## Plasmodium falciparum MCM7 DNA replication licensing factor MCM7 [Q8IC16]

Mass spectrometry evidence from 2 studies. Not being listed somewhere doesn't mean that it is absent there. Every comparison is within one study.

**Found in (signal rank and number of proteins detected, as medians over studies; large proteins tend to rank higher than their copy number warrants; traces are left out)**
• ookinetes; rank 230 of 1400 (1 study)
• cultured cells; rank 1800 of 4100 (1 study)
• gametocytes; rank 2200 of 4300 (1 study)

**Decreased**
• Plasmodium falciparum parasites in cultured human red blood cells, whole cell lysate; GID1 knockout vs wild type: 4× (n=5)
• Plasmodium falciparum parasites in cultured human red blood cells, whole cell lysate; GID2 knockout vs wild type: 5.7× (n=5)
• Plasmodium falciparum IGP2 gametocytes in cultured human red blood cells; DPL deletion vs wild type, day 9: 1.5× (n=4)
• Plasmodium falciparum IGP2 gametocytes in cultured human red blood cells; DPL deletion vs wild type, day 12: 3.8× (n=4)